MED8, Mediator of RNA polymerase II transcription subunit 8 in Gallus gallus [F1NG55]

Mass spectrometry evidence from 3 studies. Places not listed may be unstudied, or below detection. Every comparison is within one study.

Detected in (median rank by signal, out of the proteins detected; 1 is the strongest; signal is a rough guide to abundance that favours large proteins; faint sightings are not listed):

* bursa of Fabricius (Gallus gallus with Reticuloendotheliosis virus) [no. 2900 of 5600 (1 study)]
* midbrain [no. 3800 of 5800 (1 study)]

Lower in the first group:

* day 6 vs day 1 of chondrogenic culture — chondrogenic micromass cultures from chicken embryonic limb bud chondroprogenitor cells — quantified only in Day 1 (n=3)